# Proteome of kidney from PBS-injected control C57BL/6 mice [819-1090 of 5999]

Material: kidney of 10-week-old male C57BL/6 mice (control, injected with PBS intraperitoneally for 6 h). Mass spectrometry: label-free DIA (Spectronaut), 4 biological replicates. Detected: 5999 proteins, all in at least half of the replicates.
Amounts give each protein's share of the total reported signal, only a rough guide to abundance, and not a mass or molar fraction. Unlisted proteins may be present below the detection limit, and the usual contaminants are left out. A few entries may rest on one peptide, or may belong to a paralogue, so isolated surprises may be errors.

{"Symbol": "Hnrnpul2", "Protein name": "Heterogeneous nuclear ribonucleoprotein U-like protein 2", "Amount (ppm)": 180}
{"Symbol": "Sec31a", "Protein name": "Protein transport protein Sec31A", "Amount (ppm)": 170}
{"Symbol": "Cp", "Protein name": "Ceruloplasmin", "Amount (ppm)": 170}
{"Symbol": "Bckdhb", "Protein name": "2-oxoisovalerate dehydrogenase subunit beta, mitochondrial", "Amount (ppm)": 170}
{"Symbol": "Rpl10a", "Protein name": "Large ribosomal subunit protein uL1", "Amount (ppm)": 170}
{"Symbol": "Plg", "Protein name": "Plasminogen", "Amount (ppm)": 170}
{"Symbol": "Sfpq", "Protein name": "Splicing factor, proline- and glutamine-rich", "Amount (ppm)": 170}
{"Symbol": "Rtn4", "Protein name": "Reticulon-4", "Amount (ppm)": 170}
{"Symbol": "Cyp2j5", "Protein name": "Cytochrome P450 2J5", "Amount (ppm)": 170}
{"Symbol": "Fis1", "Protein name": "Mitochondrial fission 1 protein", "Amount (ppm)": 170}
{"Symbol": "Ugt1a7", "Protein name": "UDP-glucuronosyltransferase 1A7", "Amount (ppm)": 170}
{"Symbol": "Snx3", "Protein name": "Sorting nexin-3", "Amount (ppm)": 170}
{"Symbol": "Arhgap1", "Protein name": "Rho GTPase-activating protein 1", "Amount (ppm)": 170}
{"Symbol": "Plvap", "Protein name": "Plasmalemma vesicle-associated protein", "Amount (ppm)": 170}
{"Symbol": "Gnas", "Protein name": "Guanine nucleotide-binding protein G(s) subunit alpha isoforms short", "Amount (ppm)": 170}
{"Symbol": "Pfas", "Protein name": "Phosphoribosylformylglycinamidine synthase", "Amount (ppm)": 170}
{"Symbol": "Add1", "Protein name": "Alpha-adducin", "Amount (ppm)": 170}
{"Symbol": "Copb2", "Protein name": "Coatomer subunit beta'", "Amount (ppm)": 170}
{"Symbol": "Cox20", "Protein name": "Cytochrome c oxidase assembly protein COX20, mitochondrial", "Amount (ppm)": 170}
{"Symbol": "Cyc1", "Protein name": "Cytochrome c1, heme protein, mitochondrial", "Amount (ppm)": 170}
{"Symbol": "Cmbl", "Protein name": "Carboxymethylenebutenolidase homolog", "Amount (ppm)": 170}
{"Symbol": "Col6a2", "Protein name": "Collagen alpha-2(VI) chain", "Amount (ppm)": 170}
{"Symbol": "Timm8a1", "Protein name": "Mitochondrial import inner membrane translocase subunit Tim8 A", "Amount (ppm)": 170}
{"Symbol": "L2hgdh", "Protein name": "L-2-hydroxyglutarate dehydrogenase, mitochondrial", "Amount (ppm)": 170}
{"Symbol": "Folh1", "Protein name": "Glutamate carboxypeptidase 2", "Amount (ppm)": 170}
{"Symbol": "Rsu1", "Protein name": "Ras suppressor protein 1", "Amount (ppm)": 170}
{"Symbol": "Dnm2", "Protein name": "Dynamin-2", "Amount (ppm)": 170}
{"Symbol": "Apmap", "Protein name": "Adipocyte plasma membrane-associated protein", "Amount (ppm)": 170}
{"Symbol": "Tinagl1", "Protein name": "Tubulointerstitial nephritis antigen-like", "Amount (ppm)": 170}
{"Symbol": "Ren1", "Protein name": "Renin-1", "Amount (ppm)": 170}
{"Symbol": "Ces2c", "Protein name": "Acylcarnitine hydrolase", "Amount (ppm)": 170}
{"Symbol": "Chchd2", "Protein name": "Coiled-coil-helix-coiled-coil-helix domain-containing protein 2", "Amount (ppm)": 160}
{"Symbol": "Atp6v1c1", "Protein name": "V-type proton ATPase subunit C 1", "Amount (ppm)": 160}
{"Symbol": "Ap1b1", "Protein name": "AP-1 complex subunit beta-1", "Amount (ppm)": 160}
{"Symbol": "Fmo2", "Protein name": "Dimethylaniline monooxygenase [N-oxide-forming] 2", "Amount (ppm)": 160}
{"Symbol": "Cct6a", "Protein name": "T-complex protein 1 subunit zeta", "Amount (ppm)": 160}
{"Symbol": "Adhfe1", "Protein name": "Hydroxyacid-oxoacid transhydrogenase, mitochondrial", "Amount (ppm)": 160}
{"Symbol": "Galk1", "Protein name": "Galactokinase", "Amount (ppm)": 160}
{"Symbol": "Ube2m", "Protein name": "NEDD8-conjugating enzyme Ubc12", "Amount (ppm)": 160}
{"Symbol": "Abhd11", "Protein name": "sn-1-specific diacylglycerol lipase ABHD11", "Amount (ppm)": 160}
{"Symbol": "Pgp", "Protein name": "Glycerol-3-phosphate phosphatase", "Amount (ppm)": 160}
{"Symbol": "Glo1", "Protein name": "Lactoylglutathione lyase", "Amount (ppm)": 160}
{"Symbol": "Lrba", "Protein name": "Lipopolysaccharide-responsive and beige-like anchor protein", "Amount (ppm)": 160}
{"Symbol": "Slc3a1", "Protein name": "Amino acid transporter heavy chain SLC3A1", "Amount (ppm)": 160}
{"Symbol": "Csrp2", "Protein name": "Cysteine and glycine-rich protein 2", "Amount (ppm)": 160}
{"Symbol": "Iars2", "Protein name": "Isoleucine--tRNA ligase, mitochondrial", "Amount (ppm)": 160}
{"Symbol": "Plpbp", "Protein name": "Pyridoxal phosphate homeostasis protein", "Amount (ppm)": 160}
{"Symbol": "Ilk", "Protein name": "Scaffold protein ILK", "Amount (ppm)": 160}
{"Symbol": "Gc", "Protein name": "Vitamin D-binding protein", "Amount (ppm)": 160}
{"Symbol": "Mpc2", "Protein name": "Mitochondrial pyruvate carrier 2", "Amount (ppm)": 160}
{"Symbol": "Snx6", "Protein name": "Sorting nexin-6", "Amount (ppm)": 160}
{"Symbol": "Des", "Protein name": "Desmin", "Amount (ppm)": 160}
{"Symbol": "Naxd", "Protein name": "ATP-dependent (S)-NAD(P)H-hydrate dehydratase", "Amount (ppm)": 160}
{"Symbol": "Hint2", "Protein name": "Adenosine 5'-monophosphoramidase HINT2", "Amount (ppm)": 160}
{"Symbol": "Snx2", "Protein name": "Sorting nexin-2", "Amount (ppm)": 160}
{"Symbol": "Pls3", "Protein name": "Plastin-3", "Amount (ppm)": 160}
{"Symbol": "Fam162a", "Protein name": "Protein FAM162A", "Amount (ppm)": 160}
{"Symbol": "Eif2s1", "Protein name": "Eukaryotic translation initiation factor 2 subunit 1", "Amount (ppm)": 160}
{"Symbol": "Atp6v1g3", "Protein name": "V-type proton ATPase subunit G 3", "Amount (ppm)": 160}
{"Symbol": "Npepps", "Protein name": "Puromycin-sensitive aminopeptidase", "Amount (ppm)": 160}
{"Symbol": "Eif3c", "Protein name": "Eukaryotic translation initiation factor 3 subunit C", "Amount (ppm)": 160}
{"Symbol": "Ckb", "Protein name": "Creatine kinase B-type", "Amount (ppm)": 160}
{"Symbol": "Rab5a", "Protein name": "Ras-related protein Rab-5A", "Amount (ppm)": 160}
{"Symbol": "Pepd", "Protein name": "Xaa-Pro dipeptidase", "Amount (ppm)": 160}
{"Symbol": "Fkbp3", "Protein name": "Peptidyl-prolyl cis-trans isomerase FKBP3", "Amount (ppm)": 160}
{"Symbol": "Eci2", "Protein name": "Enoyl-CoA delta isomerase 2", "Amount (ppm)": 160}
{"Symbol": "Arpc1b", "Protein name": "Actin-related protein 2/3 complex subunit 1B", "Amount (ppm)": 160}
{"Symbol": "Rpl36a", "Protein name": "Large ribosomal subunit protein eL42", "Amount (ppm)": 160}
{"Symbol": "Rpn2", "Protein name": "Dolichyl-diphosphooligosaccharide--protein glycosyltransferase subunit 2", "Amount (ppm)": 160}
{"Symbol": "Hyou1", "Protein name": "Hypoxia up-regulated protein 1", "Amount (ppm)": 160}
{"Symbol": "Gatd3", "Protein name": "Glutamine amidotransferase-like class 1 domain-containing protein 3, mitochondrial", "Amount (ppm)": 160}
{"Symbol": "Nsfl1c", "Protein name": "NSFL1 cofactor p47", "Amount (ppm)": 160}
{"Symbol": "Ech1", "Protein name": "Delta(3,5)-Delta(2,4)-dienoyl-CoA isomerase, mitochondrial", "Amount (ppm)": 160}
{"Symbol": "Cyp2d26", "Protein name": "Cytochrome P450 2D26", "Amount (ppm)": 160}
{"Symbol": "Aldh3a1", "Protein name": "Aldehyde dehydrogenase, dimeric NADP-preferring", "Amount (ppm)": 160}
{"Symbol": "Pgam2", "Protein name": "Phosphoglycerate mutase 2", "Amount (ppm)": 150}
{"Symbol": "Eef1d", "Protein name": "Elongation factor 1-delta", "Amount (ppm)": 150}
{"Symbol": "Capn2", "Protein name": "Calpain-2 catalytic subunit", "Amount (ppm)": 150}
{"Symbol": "Pxmp2", "Protein name": "Peroxisomal membrane protein 2", "Amount (ppm)": 150}
{"Symbol": "Ralb", "Protein name": "Ras-related protein Ral-B", "Amount (ppm)": 150}
{"Symbol": "Hmgcl", "Protein name": "Hydroxymethylglutaryl-CoA lyase, mitochondrial", "Amount (ppm)": 150}
{"Symbol": "Ctsa", "Protein name": "Lysosomal protective protein", "Amount (ppm)": 150}
{"Symbol": "Apoe", "Protein name": "Apolipoprotein E", "Amount (ppm)": 150}
{"Symbol": "Rpl5", "Protein name": "Large ribosomal subunit protein uL18", "Amount (ppm)": 150}
{"Symbol": "Sh3bgrl", "Protein name": "Adapter Sh3bgrl", "Amount (ppm)": 150}
{"Symbol": "Rab21", "Protein name": "Ras-related protein Rab-21", "Amount (ppm)": 150}
{"Symbol": "Abracl", "Protein name": "Costars family protein ABRACL", "Amount (ppm)": 150}
{"Symbol": "Ckmt1", "Protein name": "Creatine kinase U-type, mitochondrial", "Amount (ppm)": 150}
{"Symbol": "Glyctk", "Protein name": "Glycerate kinase", "Amount (ppm)": 150}
{"Symbol": "Coro1b", "Protein name": "Coronin-1B", "Amount (ppm)": 150}
{"Symbol": "Psma5", "Protein name": "Proteasome subunit alpha type-5", "Amount (ppm)": 150}
{"Symbol": "Gnai2", "Protein name": "Guanine nucleotide-binding protein G(i) subunit alpha-2", "Amount (ppm)": 150}
{"Symbol": "Aacs", "Protein name": "Acetoacetyl-CoA synthetase", "Amount (ppm)": 150}
{"Symbol": "Uso1", "Protein name": "General vesicular transport factor p115", "Amount (ppm)": 150}
{"Symbol": "Pmpcb", "Protein name": "Mitochondrial-processing peptidase subunit beta", "Amount (ppm)": 150}
{"Symbol": "Apoh", "Protein name": "Beta-2-glycoprotein 1", "Amount (ppm)": 150}
{"Symbol": "Rps3a", "Protein name": "Small ribosomal subunit protein eS1", "Amount (ppm)": 150}
{"Symbol": "Lamp1", "Protein name": "Lysosome-associated membrane glycoprotein 1", "Amount (ppm)": 150}
{"Symbol": "Rnpep", "Protein name": "Aminopeptidase B", "Amount (ppm)": 150}
{"Symbol": "Hsd17b8", "Protein name": "(3R)-3-hydroxyacyl-CoA dehydrogenase", "Amount (ppm)": 150}
{"Symbol": "Cystm1", "Protein name": "Cysteine-rich and transmembrane domain-containing protein 1", "Amount (ppm)": 150}
{"Symbol": "H6pd", "Protein name": "GDH/6PGL endoplasmic bifunctional protein", "Amount (ppm)": 150}
{"Symbol": "Opa1", "Protein name": "Dynamin-like GTPase OPA1, mitochondrial", "Amount (ppm)": 150}
{"Symbol": "Klk1", "Protein name": "Kallikrein-1", "Amount (ppm)": 150}
{"Symbol": "Nfs1", "Protein name": "Cysteine desulfurase", "Amount (ppm)": 150}
{"Symbol": "Dad1", "Protein name": "Dolichyl-diphosphooligosaccharide--protein glycosyltransferase subunit DAD1", "Amount (ppm)": 150}
{"Symbol": "P01654", "Protein name": "Ig kappa chain V-III region PC 2880/PC 1229", "Amount (ppm)": 150}
{"Symbol": "Get3", "Protein name": "ATPase GET3", "Amount (ppm)": 150}
{"Symbol": "Psmc6", "Protein name": "26S proteasome regulatory subunit 10B", "Amount (ppm)": 150}
{"Symbol": "Tmpo", "Protein name": "Lamina-associated polypeptide 2, isoforms beta/delta/epsilon/gamma", "Amount (ppm)": 150}
{"Symbol": "Tardbp", "Protein name": "TAR DNA-binding protein 43", "Amount (ppm)": 150}
{"Symbol": "Cttn", "Protein name": "Src substrate cortactin", "Amount (ppm)": 150}
{"Symbol": "Snd1", "Protein name": "Staphylococcal nuclease domain-containing protein 1", "Amount (ppm)": 150}
{"Symbol": "Ugp2", "Protein name": "UTP--glucose-1-phosphate uridylyltransferase", "Amount (ppm)": 140}
{"Symbol": "Isoc1", "Protein name": "Isochorismatase domain-containing protein 1", "Amount (ppm)": 140}
{"Symbol": "Naga", "Protein name": "Alpha-N-acetylgalactosaminidase", "Amount (ppm)": 140}
{"Symbol": "Mtx1", "Protein name": "Metaxin-1", "Amount (ppm)": 140}
{"Symbol": "Lman2", "Protein name": "Vesicular integral-membrane protein VIP36", "Amount (ppm)": 140}
{"Symbol": "Gdi1", "Protein name": "Rab GDP dissociation inhibitor alpha", "Amount (ppm)": 140}
{"Symbol": "Rtcb", "Protein name": "RNA-splicing ligase RtcB homolog", "Amount (ppm)": 140}
{"Symbol": "Chpt1", "Protein name": "Cholinephosphotransferase 1", "Amount (ppm)": 140}
{"Symbol": "Pygb", "Protein name": "Glycogen phosphorylase, brain form", "Amount (ppm)": 140}
{"Symbol": "Nherf2", "Protein name": "Na(+)/H(+) exchange regulatory cofactor NHE-RF2", "Amount (ppm)": 140}
{"Symbol": "Prps1", "Protein name": "Ribose-phosphate pyrophosphokinase 1", "Amount (ppm)": 140}
{"Symbol": "Ctnnd1", "Protein name": "Catenin delta-1", "Amount (ppm)": 140}
{"Symbol": "Lactb", "Protein name": "Serine beta-lactamase-like protein LACTB, mitochondrial", "Amount (ppm)": 140}
{"Symbol": "Acsf2", "Protein name": "Medium-chain acyl-CoA ligase ACSF2, mitochondrial", "Amount (ppm)": 140}
{"Symbol": "Hdlbp", "Protein name": "Vigilin", "Amount (ppm)": 140}
{"Symbol": "Hpd", "Protein name": "4-hydroxyphenylpyruvate dioxygenase", "Amount (ppm)": 140}
{"Symbol": "Pak2", "Protein name": "Serine/threonine-protein kinase PAK 2", "Amount (ppm)": 140}
{"Symbol": "Rps15", "Protein name": "Small ribosomal subunit protein uS19", "Amount (ppm)": 140}
{"Symbol": "Dmtn", "Protein name": "Dematin", "Amount (ppm)": 140}
{"Symbol": "Itga1", "Protein name": "Integrin alpha-1", "Amount (ppm)": 140}
{"Symbol": "Fau", "Protein name": "Ubiquitin-like FUBI-ribosomal protein eS30 fusion protein", "Amount (ppm)": 140}
{"Symbol": "Mrpl48", "Protein name": "Large ribosomal subunit protein mL48", "Amount (ppm)": 140}
{"Symbol": "Elavl1", "Protein name": "ELAV-like protein 1", "Amount (ppm)": 140}
{"Symbol": "Ap1g1", "Protein name": "AP-1 complex subunit gamma-1", "Amount (ppm)": 140}
{"Symbol": "Acot12", "Protein name": "Acetyl-coenzyme A thioesterase", "Amount (ppm)": 140}
{"Symbol": "Capns1", "Protein name": "Calpain small subunit 1", "Amount (ppm)": 140}
{"Symbol": "Npm1", "Protein name": "Nucleophosmin", "Amount (ppm)": 140}
{"Symbol": "Gars1", "Protein name": "Glycine--tRNA ligase", "Amount (ppm)": 140}
{"Symbol": "Fhl1", "Protein name": "Four and a half LIM domains protein 1", "Amount (ppm)": 140}
{"Symbol": "Pcdhb14", "Protein name": "Protocadherin beta-14", "Amount (ppm)": 140}
{"Symbol": "Ddb1", "Protein name": "DNA damage-binding protein 1", "Amount (ppm)": 140}
{"Symbol": "Ank3", "Protein name": "Ankyrin-3", "Amount (ppm)": 140}
{"Symbol": "Mlycd", "Protein name": "Malonyl-CoA decarboxylase, mitochondrial", "Amount (ppm)": 140}
{"Symbol": "Ppp1cc", "Protein name": "Serine/threonine-protein phosphatase PP1-gamma catalytic subunit", "Amount (ppm)": 140}
{"Symbol": "Anp32a", "Protein name": "Acidic leucine-rich nuclear phosphoprotein 32 family member A", "Amount (ppm)": 140}
{"Symbol": "Snrpd2", "Protein name": "Small nuclear ribonucleoprotein Sm D2", "Amount (ppm)": 140}
{"Symbol": "Lin7c", "Protein name": "Protein lin-7 homolog C", "Amount (ppm)": 140}
{"Symbol": "Ap2a1", "Protein name": "AP-2 complex subunit alpha-1", "Amount (ppm)": 140}
{"Symbol": "Hnrnpd", "Protein name": "Heterogeneous nuclear ribonucleoprotein D0", "Amount (ppm)": 140}
{"Symbol": "Sec13", "Protein name": "Protein SEC13 homolog", "Amount (ppm)": 140}
{"Symbol": "Tm9sf2", "Protein name": "Transmembrane 9 superfamily member 2", "Amount (ppm)": 140}
{"Symbol": "Psmd6", "Protein name": "26S proteasome non-ATPase regulatory subunit 6", "Amount (ppm)": 140}
{"Symbol": "Entpd5", "Protein name": "Ectonucleoside triphosphate diphosphohydrolase 5", "Amount (ppm)": 140}
{"Symbol": "Slc6a18", "Protein name": "Sodium-dependent neutral amino acid transporter B(0)AT3", "Amount (ppm)": 130}
{"Symbol": "Pgrmc2", "Protein name": "Membrane-associated progesterone receptor component 2", "Amount (ppm)": 130}
{"Symbol": "Grpel1", "Protein name": "GrpE protein homolog 1, mitochondrial", "Amount (ppm)": 130}
{"Symbol": "Rpl24", "Protein name": "Large ribosomal subunit protein eL24", "Amount (ppm)": 130}
{"Symbol": "Dnpep", "Protein name": "Aspartyl aminopeptidase", "Amount (ppm)": 130}
{"Symbol": "Cox6c", "Protein name": "Cytochrome c oxidase subunit 6C", "Amount (ppm)": 130}
{"Symbol": "Fermt2", "Protein name": "Fermitin family homolog 2", "Amount (ppm)": 130}
{"Symbol": "Arf5", "Protein name": "ADP-ribosylation factor 5", "Amount (ppm)": 130}
{"Symbol": "Golga4", "Protein name": "Golgin subfamily A member 4", "Amount (ppm)": 130}
{"Symbol": "Psmd13", "Protein name": "26S proteasome non-ATPase regulatory subunit 13", "Amount (ppm)": 130}
{"Symbol": "Timm13", "Protein name": "Mitochondrial import inner membrane translocase subunit Tim13", "Amount (ppm)": 130}
{"Symbol": "P01657", "Protein name": "Ig kappa chain V-III region PC 2413", "Amount (ppm)": 130}
{"Symbol": "Ptges3", "Protein name": "Prostaglandin E synthase 3", "Amount (ppm)": 130}
{"Symbol": "Fubp1", "Protein name": "Far upstream element-binding protein 1", "Amount (ppm)": 130}
{"Symbol": "Arpc5l", "Protein name": "Actin-related protein 2/3 complex subunit 5-like protein", "Amount (ppm)": 130}
{"Symbol": "Eif4a2", "Protein name": "Eukaryotic initiation factor 4A-II", "Amount (ppm)": 130}
{"Symbol": "Fkbp4", "Protein name": "Peptidyl-prolyl cis-trans isomerase FKBP4", "Amount (ppm)": 130}
{"Symbol": "Vtn", "Protein name": "Vitronectin", "Amount (ppm)": 130}
{"Symbol": "Pdia4", "Protein name": "Protein disulfide-isomerase A4", "Amount (ppm)": 130}
{"Symbol": "Anks1a", "Protein name": "Ankyrin repeat and SAM domain-containing protein 1A", "Amount (ppm)": 130}
{"Symbol": "Myg1", "Protein name": "MYG1 exonuclease", "Amount (ppm)": 130}
{"Symbol": "Nme3", "Protein name": "Nucleoside diphosphate kinase 3", "Amount (ppm)": 130}
{"Symbol": "Clpp", "Protein name": "ATP-dependent Clp protease proteolytic subunit, mitochondrial", "Amount (ppm)": 130}
{"Symbol": "Kif5b", "Protein name": "Kinesin-1 heavy chain", "Amount (ppm)": 130}
{"Symbol": "Vnn1", "Protein name": "Pantetheinase", "Amount (ppm)": 130}
{"Symbol": "Ptpa", "Protein name": "Serine/threonine-protein phosphatase 2A activator", "Amount (ppm)": 130}
{"Symbol": "Nadk2", "Protein name": "NAD kinase 2, mitochondrial", "Amount (ppm)": 130}
{"Symbol": "Amt", "Protein name": "Aminomethyltransferase, mitochondrial", "Amount (ppm)": 130}
{"Symbol": "Tmed4", "Protein name": "Transmembrane emp24 domain-containing protein 4", "Amount (ppm)": 130}
{"Symbol": "Folr1", "Protein name": "Folate receptor alpha", "Amount (ppm)": 130}
{"Symbol": "Copg1", "Protein name": "Coatomer subunit gamma-1", "Amount (ppm)": 130}
{"Symbol": "Septin11", "Protein name": "Septin-11", "Amount (ppm)": 130}
{"Symbol": "Lpp", "Protein name": "Lipoma-preferred partner homolog", "Amount (ppm)": 130}
{"Symbol": "Lman1", "Protein name": "Protein ERGIC-53", "Amount (ppm)": 130}
{"Symbol": "Sfxn2", "Protein name": "Sideroflexin-2", "Amount (ppm)": 130}
{"Symbol": "Arf6", "Protein name": "ADP-ribosylation factor 6", "Amount (ppm)": 130}
{"Symbol": "Rpl10l/Rpl10", "Protein name": "Large ribosomal subunit protein uL16-like", "Amount (ppm)": 130}
{"Symbol": "Mup18/Mup6/Mup11/…", "Protein name": "Major urinary protein 18", "Amount (ppm)": 130}
{"Symbol": "Arpc3", "Protein name": "Actin-related protein 2/3 complex subunit 3", "Amount (ppm)": 130}
{"Symbol": "Farsb", "Protein name": "Phenylalanine--tRNA ligase beta subunit", "Amount (ppm)": 130}
{"Symbol": "Itih4", "Protein name": "Inter alpha-trypsin inhibitor, heavy chain 4", "Amount (ppm)": 130}
{"Symbol": "Opa3", "Protein name": "Optic atrophy 3 protein homolog", "Amount (ppm)": 130}
{"Symbol": "Pa2g4", "Protein name": "Proliferation-associated protein 2G4", "Amount (ppm)": 130}
{"Symbol": "Sft2d2", "Protein name": "Vesicle transport protein SFT2B", "Amount (ppm)": 130}
{"Symbol": "Ppa2", "Protein name": "Inorganic pyrophosphatase 2, mitochondrial", "Amount (ppm)": 130}
{"Symbol": "Echdc1", "Protein name": "Ethylmalonyl-CoA decarboxylase", "Amount (ppm)": 130}
{"Symbol": "Dync1li1", "Protein name": "Cytoplasmic dynein 1 light intermediate chain 1", "Amount (ppm)": 130}
{"Symbol": "Sub1", "Protein name": "Activated RNA polymerase II transcriptional coactivator p15", "Amount (ppm)": 130}
{"Symbol": "Nqo2", "Protein name": "Ribosyldihydronicotinamide dehydrogenase [quinone]", "Amount (ppm)": 130}
{"Symbol": "Cct4", "Protein name": "T-complex protein 1 subunit delta", "Amount (ppm)": 130}
{"Symbol": "Copz1", "Protein name": "Coatomer subunit zeta-1", "Amount (ppm)": 130}
{"Symbol": "Gls", "Protein name": "Glutaminase kidney isoform, mitochondrial", "Amount (ppm)": 130}
{"Symbol": "Myo1d", "Protein name": "Unconventional myosin-Id", "Amount (ppm)": 130}
{"Symbol": "Dnm1l", "Protein name": "Dynamin-1-like protein", "Amount (ppm)": 130}
{"Symbol": "Prxl2a", "Protein name": "Peroxiredoxin-like 2A", "Amount (ppm)": 130}
{"Symbol": "Clic5", "Protein name": "Chloride intracellular channel protein 5", "Amount (ppm)": 120}
{"Symbol": "Lrrc59", "Protein name": "Leucine-rich repeat-containing protein 59", "Amount (ppm)": 120}
{"Symbol": "Acyp2", "Protein name": "Acylphosphatase-2", "Amount (ppm)": 120}
{"Symbol": "Acaa1a", "Protein name": "3-ketoacyl-CoA thiolase A, peroxisomal", "Amount (ppm)": 120}
{"Symbol": "Rab2a", "Protein name": "Ras-related protein Rab-2A", "Amount (ppm)": 120}
{"Symbol": "Tbca", "Protein name": "Tubulin-specific chaperone A", "Amount (ppm)": 120}
{"Symbol": "Lamc1", "Protein name": "Laminin subunit gamma-1", "Amount (ppm)": 120}
{"Symbol": "Cpt1b", "Protein name": "Carnitine O-palmitoyltransferase 1, muscle isoform", "Amount (ppm)": 120}
{"Symbol": "Coro1c", "Protein name": "Coronin-1C", "Amount (ppm)": 120}
{"Symbol": "Cyp2a4", "Protein name": "Cytochrome P450 2A4", "Amount (ppm)": 120}
{"Symbol": "Eml2", "Protein name": "Echinoderm microtubule-associated protein-like 2", "Amount (ppm)": 120}
{"Symbol": "Aadac", "Protein name": "Arylacetamide deacetylase", "Amount (ppm)": 120}
{"Symbol": "Tm9sf3", "Protein name": "Transmembrane 9 superfamily member 3", "Amount (ppm)": 120}
{"Symbol": "Rpl26", "Protein name": "Large ribosomal subunit protein uL24", "Amount (ppm)": 120}
{"Symbol": "Mecr", "Protein name": "Enoyl-[acyl-carrier-protein] reductase, mitochondrial", "Amount (ppm)": 120}
{"Symbol": "Hprt1", "Protein name": "Hypoxanthine-guanine phosphoribosyltransferase", "Amount (ppm)": 120}
{"Symbol": "Cbr3", "Protein name": "Carbonyl reductase [NADPH] 3", "Amount (ppm)": 120}
{"Symbol": "Lamb1", "Protein name": "Laminin subunit beta-1", "Amount (ppm)": 120}
{"Symbol": "Aspdh", "Protein name": "Aspartate dehydrogenase domain-containing protein", "Amount (ppm)": 120}
{"Symbol": "Serpinb6", "Protein name": "Serpin B6", "Amount (ppm)": 120}
{"Symbol": "Lims1", "Protein name": "LIM and senescent cell antigen-like-containing domain protein 1", "Amount (ppm)": 120}
{"Symbol": "Afg3l2", "Protein name": "Mitochondrial inner membrane m-AAA protease component AFG3L2", "Amount (ppm)": 120}
{"Symbol": "Eloc", "Protein name": "Elongin-C", "Amount (ppm)": 120}
{"Symbol": "Calu", "Protein name": "Calumenin", "Amount (ppm)": 120}
{"Symbol": "Fhod1", "Protein name": "FH1/FH2 domain-containing protein 1", "Amount (ppm)": 120}
{"Symbol": "Mvp", "Protein name": "Major vault protein", "Amount (ppm)": 120}
{"Symbol": "Mtx2", "Protein name": "Metaxin-2", "Amount (ppm)": 120}
{"Symbol": "Hsd17b11", "Protein name": "Estradiol 17-beta-dehydrogenase 11", "Amount (ppm)": 120}
{"Symbol": "Tpd52", "Protein name": "Tumor protein D52", "Amount (ppm)": 120}
{"Symbol": "Gas2", "Protein name": "Growth arrest-specific protein 2", "Amount (ppm)": 120}
{"Symbol": "Slc44a4", "Protein name": "Choline transporter-like protein 4", "Amount (ppm)": 120}
{"Symbol": "Uqcr10", "Protein name": "Cytochrome b-c1 complex subunit 9", "Amount (ppm)": 120}
{"Symbol": "Mtap", "Protein name": "S-methyl-5'-thioadenosine phosphorylase", "Amount (ppm)": 120}
{"Symbol": "Decr2", "Protein name": "Peroxisomal 2,4-dienoyl-CoA reductase [(3E)-enoyl-CoA-producing]", "Amount (ppm)": 120}
{"Symbol": "M6pr", "Protein name": "Cation-dependent mannose-6-phosphate receptor", "Amount (ppm)": 120}
{"Symbol": "Etf1", "Protein name": "Eukaryotic peptide chain release factor subunit 1", "Amount (ppm)": 120}
{"Symbol": "Rars1", "Protein name": "Arginine--tRNA ligase, cytoplasmic", "Amount (ppm)": 120}
{"Symbol": "Ephx1", "Protein name": "Epoxide hydrolase 1", "Amount (ppm)": 120}
{"Symbol": "Psmd5", "Protein name": "26S proteasome non-ATPase regulatory subunit 5", "Amount (ppm)": 110}
{"Symbol": "Pdhx", "Protein name": "Pyruvate dehydrogenase protein X component, mitochondrial", "Amount (ppm)": 110}
{"Symbol": "Slc22a13", "Protein name": "Solute carrier family 22 member 13", "Amount (ppm)": 110}
{"Symbol": "Pnpo", "Protein name": "Pyridoxine-5'-phosphate oxidase", "Amount (ppm)": 110}
{"Symbol": "Hrg", "Protein name": "Histidine-rich glycoprotein", "Amount (ppm)": 110}
{"Symbol": "Ces1f", "Protein name": "Carboxylesterase 1F", "Amount (ppm)": 110}
{"Symbol": "Snx9", "Protein name": "Sorting nexin-9", "Amount (ppm)": 110}
{"Symbol": "Npepl1", "Protein name": "Probable aminopeptidase NPEPL1", "Amount (ppm)": 110}
{"Symbol": "Cluh", "Protein name": "Clustered mitochondria protein homolog", "Amount (ppm)": 110}
{"Symbol": "Ppp1r7", "Protein name": "Protein phosphatase 1 regulatory subunit 7", "Amount (ppm)": 110}
{"Symbol": "Rpl3", "Protein name": "Large ribosomal subunit protein uL3", "Amount (ppm)": 110}
{"Symbol": "Acp6", "Protein name": "Lysophosphatidic acid phosphatase type 6", "Amount (ppm)": 110}
{"Symbol": "Cd82", "Protein name": "CD82 antigen", "Amount (ppm)": 110}
{"Symbol": "Sec61a1", "Protein name": "Protein transport protein Sec61 subunit alpha isoform 1", "Amount (ppm)": 110}
{"Symbol": "Actr1a", "Protein name": "Alpha-centractin", "Amount (ppm)": 110}
{"Symbol": "Cobll1", "Protein name": "Cordon-bleu protein-like 1", "Amount (ppm)": 110}
{"Symbol": "Dlg1", "Protein name": "Disks large homolog 1", "Amount (ppm)": 110}
{"Symbol": "Plec", "Protein name": "Plectin", "Amount (ppm)": 110}
{"Symbol": "Pmpca", "Protein name": "Mitochondrial-processing peptidase subunit alpha", "Amount (ppm)": 110}
{"Symbol": "Psmd14", "Protein name": "26S proteasome non-ATPase regulatory subunit 14", "Amount (ppm)": 110}
{"Symbol": "Npc2", "Protein name": "NPC intracellular cholesterol transporter 2", "Amount (ppm)": 110}
{"Symbol": "Hm13", "Protein name": "Signal peptide peptidase", "Amount (ppm)": 110}
{"Symbol": "Nid2", "Protein name": "Nidogen-2", "Amount (ppm)": 110}